== MAP2K4, Dual specificity mitogen-activated protein kinase kinase 4 in Macaca mulatta ==

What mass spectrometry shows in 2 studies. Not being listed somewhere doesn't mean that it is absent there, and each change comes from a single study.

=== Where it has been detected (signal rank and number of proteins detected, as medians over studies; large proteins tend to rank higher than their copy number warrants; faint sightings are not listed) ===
- hippocampus — no. 970 of 5800 (1 study)
- supramarginal gyrus — no. 1100 of 6200 (1 study)
- frontal pole — no. 1100 of 6000 (1 study)
- heart — no. 1000 of 3300 (1 study)
- entorhinal cortex — no. 660 of 1300 (1 study)
- hypothalamus — no. 1700 of 6100 (1 study)
- primary visual cortex — no. 750 of 1200 (1 study)
- superior temporal gyrus — no. 1700 of 6000 (1 study)
- pituitary gland — no. 2500 of 7200 (1 study)
- thymus — no. 3300 of 6800 (1 study)
- adrenal gland — no. 3700 of 7100 (1 study)
- stomach — no. 3600 of 6600 (1 study)
- kidney — no. 3400 of 5900 (1 study)
- cecum — no. 3700 of 6500 (1 study)
- aortic arch — no. 3400 of 4800 (1 study)
- lung — no. 3800 of 6200 (1 study)